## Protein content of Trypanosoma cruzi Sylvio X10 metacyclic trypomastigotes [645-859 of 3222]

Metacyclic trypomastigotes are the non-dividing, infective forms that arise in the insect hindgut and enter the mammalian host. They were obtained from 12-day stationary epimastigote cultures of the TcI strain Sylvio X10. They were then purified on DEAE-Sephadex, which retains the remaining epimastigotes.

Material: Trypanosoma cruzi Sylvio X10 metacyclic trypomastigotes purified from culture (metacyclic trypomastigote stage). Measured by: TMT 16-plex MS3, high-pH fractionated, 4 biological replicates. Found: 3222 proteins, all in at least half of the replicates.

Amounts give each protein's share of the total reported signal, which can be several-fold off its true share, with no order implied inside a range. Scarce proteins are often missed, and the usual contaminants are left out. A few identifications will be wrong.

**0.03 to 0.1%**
Gene name	Protein name
ABCG1	ABCG1 protein
C3747_104g77	Putative small glutamine-rich tetratricopeptide repeat protein
C3747_106g25	Putative eukaryotic translation initiation factor 1A
C3747_155g13	Putative aldehyde dehydrogenase
C3747_172g58	SKP1-like protein
C3747_18g224	Activator of Hsp90 ATPase AHSA1-like N-terminal domain-containing protein
C3747_193g64	40S ribosomal protein S3
C3747_193g74	Putative ABC transporter
C3747_25g80	hydroxymethylglutaryl-CoA lyase
C3747_28g349	Phosphoglycerate kinase
C3747_318g17	Putative Ran-binding protein 1
C3747_40g154	Proteasome subunit beta
C3747_45g257	Eukaryotic translation initiation factor 3 subunit F
C3747_50g18	cysteine--tRNA ligase
C3747_547g11	Phosphoinositide phospholipase C
C3747_54g231	Peripherally associated ATOM36
C3747_63g69	Putative NAD dependent epimerase/dehydratase family
C3747_69g114	Uncharacterized protein
C4B63_101g21	FYVE-type domain-containing protein
C4B63_10g125	Ankyrin repeat protein
C4B63_113g39	Putative MRB1-associated protein
C4B63_116g4	Plasma membrane ATPase
C4B63_119g39	Putative retrotransposon hot spot (RHS) protein
C4B63_13g242	Putative 40S ribosomal protein S10
C4B63_13g296	Uncharacterized protein
C4B63_13g310	3-oxoacyl-[acyl-carrier-protein] reductase
C4B63_155g10	Putative trans-sialidase
C4B63_157g33	AAA+ ATPase domain-containing protein
C4B63_164g21	Putative retrotransposon hot spot (RHS) protein
C4B63_16g155	Short-chain dehydrogenase
C4B63_17g171	adenylate cyclase
C4B63_17g25	Profilin
C4B63_17g64	PTBP1-like RNA recognition motif 2 domain-containing protein
C4B63_189g12	Nucleoporin
C4B63_18g204	3-hydroxy-3-methylglutaryl coenzyme A reductase
C4B63_18g57	Abnormal spindle-like microcephaly-associated protein ASH domain-containing protein
C4B63_19g101	U-rich RNA-binding protein UBP-2
C4B63_19g23	Putative intraflagellar transport protein 88
C4B63_21g106	FLA1-binding protein
C4B63_21g255	Nucleolar protein 56
C4B63_25g228	Phosphoribulokinase/uridine kinase domain-containing protein
C4B63_25g240	Putative Macro domain containing protein
C4B63_26g227	Putative actin-like protein
C4B63_26g252	Putative nucleosome assembly protein-like protein
C4B63_2g22	Nucleoporin
C4B63_2g302	Proteasome subunit alpha type
C4B63_2g355	Nuclear protein
C4B63_2g569	BAR domain-containing protein
C4B63_2g692	Proteasome subunit beta
C4B63_31g74	Inositol phosphosphingolipids phospholipase C
C4B63_31g99	Uncharacterized protein
C4B63_32g268	Putative lysophospholipase
C4B63_339g7	N(6)-L-threonylcarbamoyladenine synthase
C4B63_38g47	fructose-bisphosphatase
C4B63_38g75	Uncharacterized protein
C4B63_40g126	VHS domain-containing protein
C4B63_40g97	Eukaryotic translation initiation factor 4 gamma 4
C4B63_42g217	PPM-type phosphatase domain-containing protein
C4B63_42g78	Succinate dehydrogenase subunit
C4B63_47g73	Putative importin beta-1 subunit
C4B63_480g12	Putative cysteine peptidase
C4B63_49g71	Flagellar attachment zone protein 1 conserved domain-containing protein
C4B63_4g116	Histone chaperone RTT106/FACT complex subunit SPT16-like middle domain-containing protein
C4B63_4g350	Putative glycogen synthase kinase 3
C4B63_51g86	C2 domain-containing protein
C4B63_51g96	Uncharacterized protein
C4B63_52g40	Putative immunodominant antigen
C4B63_54g29	Small ribosomal subunit protein eS1
C4B63_56g148c	Uncharacterized protein
C4B63_6g588	Peptidyl-prolyl cis-trans isomerase
C4B63_70g77	inorganic diphosphatase
C4B63_78g33	NAD(P)-binding domain-containing protein
C4B63_78g44	Putative proteasome regulatory non-ATPase subunit
C4B63_7g254	Nucleoside diphosphate kinase 3
C4B63_87g15	Putative Golgi/lysosome glycoprotein 1
C4B63_8g471	J domain-containing protein
C4B63_8g510	Acyl-ACP thioesterase-like C-terminal domain-containing protein
C4B63_9g272	Putative NUP-1 protein
ECC02_008166	3-beta hydroxysteroid dehydrogenase/isomerase domain-containing protein
K4DJR1	Proline racemase
KATNA1	Katanin p60 ATPase-containing subunit A1
Tc00.1047053503643.30	Uncharacterized protein
Tc00.1047053503697.70	Uncharacterized protein
Tc00.1047053506753.150	Rhodanese domain-containing protein
Tc00.1047053506945.30	CAS/CSE/importin domain protein, putative
Tc00.1047053507093.44	Dynein light chain
Tc00.1047053507165.30	EF-hand domain-containing protein
Tc00.1047053507649.10	Radial spoke protein RSP9
Tc00.1047053507915.10	Uncharacterized protein
Tc00.1047053508153.994	Cytochrome c oxidase copper chaperone, putative
Tc00.1047053508173.100	Monooxygenase, putative
Tc00.1047053508197.20	ADP-ribosylation factor, putative
Tc00.1047053508277.140	phosphomevalonate kinase
Tc00.1047053508409.210	Hsc70-interacting protein, putative
Tc00.1047053508741.140	Probable imidazolonepropionase
Tc00.1047053509207.40	Tripartite attachment complex protein 102
Tc00.1047053509353.60	Calmodulin, putative
Tc00.1047053510339.74	Mitochondrial carrier protein, putative
Tc00.1047053510359.270	Mitochondrial RNA-binding protein 2, putative
Tc00.1047053510575.200	Chaperone DnaJ protein, putative
Tc00.1047053511001.120	60S ribosomal protein L18a
Tc00.1047053511323.60	Uncharacterized protein
Tc00.1047053511583.40	Tricarboxylate carrier, putative
tcact1	aspartate carbamoyltransferase
TCDM_00861	Ubiquitin carboxyl-terminal hydrolase
TCDM_00896	Enkurin domain-containing protein
TCDM_01047	Enkurin domain-containing protein
TCDM_01555	UDP-N-acetylglucosamine diphosphorylase
TCDM_01596	Cilia- and flagella-associated protein 91
TCDM_01863	Sodium stibogluconate resistance protein
TCDM_02059	Dynein regulatory complex subunit 3
TCDM_02094	UV excision repair protein RAD23
TCDM_02452	ER membrane protein complex subunit 1
TCDM_02459	IC97/Casc1 N-terminal domain-containing protein
TCDM_02498	H(+)-transporting two-sector ATPase
TCDM_02821	Thiolase protein-like protein
TCDM_02978	Histone H1
TCDM_03132	MIF4G domain-containing protein
TCDM_03358	Xaa-Pro dipeptidase
TCDM_04186	2-oxoisovalerate dehydrogenase subunit alpha
TCDM_04375	non-specific serine/threonine protein kinase
TCDM_04429	Exportin 1
TCDM_04464	RNA guanylyltransferase
TCDM_04619	BAR domain-containing protein
TCDM_04657	Mitochondrial processing peptidase alpha subunit
TCDM_04728	Thioredoxin
TCDM_05225	Aminopeptidase
TCDM_05346	PCI domain-containing protein
TCDM_05802	Outer dynein arm docking complex protein
TCDM_05967	Histidine ammonia-lyase
TCDM_05985	Nucleoporin
TCDM_06097	Mitogen activated protein kinase
TCDM_06519	UDP-glucose:glycoprotein glucosyltransferase
TCDM_06643	Flagellar attachment zone protein 1 conserved domain-containing protein
TCDM_06825	Uncharacterized protein
TCDM_06857	GMP synthase (glutamine-hydrolyzing)
TCDM_07088	Replication protein A subunit
TCDM_07814	GRAM domain-containing protein
TCDM_08009	Isovaleryl-coA dehydrogenase
TCDM_08220	ER membrane protein complex subunit 2
TCDM_09201	FHA domain-containing protein
TCDM_09340	Kinetoplast polyadenylation/uridylation factor 1
TCDM_09452	Glucosidase II subunit alpha
TCDM_09536	Basal body component
TCDM_10698	mannose-1-phosphate guanylyltransferase
TCDM_11671	Uncharacterized protein
TCDM_14270	peptide-methionine (S)-S-oxide reductase
TCDM_14278	40S ribosomal protein S16
TCDM_14317	valine--tRNA ligase

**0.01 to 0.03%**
Gene	Protein name
C3747_121g64	Calpain-like cysteine peptidase
C3747_12g40	AMMECR1 domain-containing protein
C3747_143g101	Histone H4
C3747_15g392	Putative maoC-like dehydratase
C3747_1g395	CAAX prenyl protease
C3747_222g70	Cilia- and flagella-associated protein 20
C3747_234g48	Nucleoside diphosphate kinase
C3747_23g159	Histone H2A
C3747_366g24	Putative 40S ribosomal protein S11
C3747_47g239	Uncharacterized protein
C3747_48g9	60S ribosomal protein L44
C4B63_10g119	Putative 60S ribosomal protein L4
C4B63_10g515	Intraflagellar transport protein 27
C4B63_112g19	Putative proteasome beta 3 subunit
C4B63_134g37	Putative orotidine-5-phosphate decarboxylase/orotate phosphoribosyltransferase
C4B63_150g39	Putative transportin2-like protein
C4B63_16g105	Coronin
C4B63_16g319	Uncharacterized protein
C4B63_19g46	Putative retrotransposon hot spot protein (RHS)
C4B63_212g16	Uncharacterized protein
C4B63_21g298c	Nuclear transport factor 2
C4B63_21g35	Putative Ras-related protein RabX1
C4B63_28g39	Ankyrin/TPR repeat protein
C4B63_28g47	Serine/threonine-protein phosphatase 4 regulatory subunit 4
C4B63_305g4	Putative trans-sialidase, Group II
C4B63_3g1120	ARMET C-terminal domain-containing protein
C4B63_40g94	Basal body component
C4B63_45g133	Putative splicing factor TSR1
C4B63_47g71	Putative Voltage-dependent calcium channel subunit
C4B63_4g171	Putative enoyl-CoA hydratase, mitochondrial
C4B63_52g177	Putative glutathione-S-transferase/glutaredoxin
C4B63_76g56	tRNA-binding domain-containing protein
C4B63_79g39	Temperature dependent protein affecting M2 dsRNA replication
C4B63_83g72	Putative replication Factor A 28 kDa subunit
C4B63_8g54	Uncharacterized protein
C4B63_91g81	Putative trans-sialidase, Group II
C4B63_9g1532c	Transmembrane protein
ECC02_001838	Major vault protein
ECC02_004772	NUP-1 protein
ECC02_006646	AMP-dependent synthetase/ligase domain-containing protein
Tc00.1047053506201.70	Serine/threonine-protein phosphatase
Tc00.1047053506673.30	Uncharacterized protein
Tc00.1047053506977.60	MICOS complex subunit MIC10
Tc00.1047053508153.760	Uncharacterized protein
Tc00.1047053509509.20	C-1-tetrahydrofolate synthase, cytoplasmic, putative
Tc00.1047053510055.60	Methyltransferase
Tc00.1047053510655.30	RNA helicase
Tc00.1047053510741.180	Probable eukaryotic initiation factor 4A
TCDM_00258	Ubiquitin carboxyl-terminal hydrolase
TCDM_00499	Fibrillarin
TCDM_00519	RNA-binding protein
TCDM_00707	Lanosterol 14-alpha-demethylase
TCDM_00869	Aspartate aminotransferase
TCDM_01537	Kinesin motor domain-containing protein
TCDM_01935	Cysteine dioxygenase
TCDM_02008	ABC transporter
TCDM_02662	Leucine-rich repeat protein (LRRP)
TCDM_03738	EF-hand domain-containing protein
TCDM_05590	Hypoxanthine-guanine phosphoribosyltransferase
TCDM_06816	Nucleoporin
TCDM_08179	Acetylornithine deacetylase
TCDM_09229	Mak10 subunit
TCDM_11736	Uncharacterized protein
TCDM_14195	Heat shock protein 20
TCDM_14453	Ribose 5-phosphate isomerase
TCDM_14526	Phosphoglycerate kinase